# CNAG_04744, Mannose-6-phosphate isomerase in Cryptococcus neoformans [J9W0C1]

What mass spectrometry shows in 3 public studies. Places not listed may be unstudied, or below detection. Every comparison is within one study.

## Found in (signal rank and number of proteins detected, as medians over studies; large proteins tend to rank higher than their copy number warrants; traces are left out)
- cultured cells  rank 930 of 2700 (3 studies, 750 to 1100)

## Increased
- DMEM at 37°C and 5% CO2 vs YPD at 30°C, wild type — Cryptococcus neoformans KN99 cells — 2.2x (n=4)
- hypervirulent isolate UgCl422 vs reference strain KN99α — Cryptococcus neoformans serotype A strains cultured in YPD broth — 4.5x (n=4)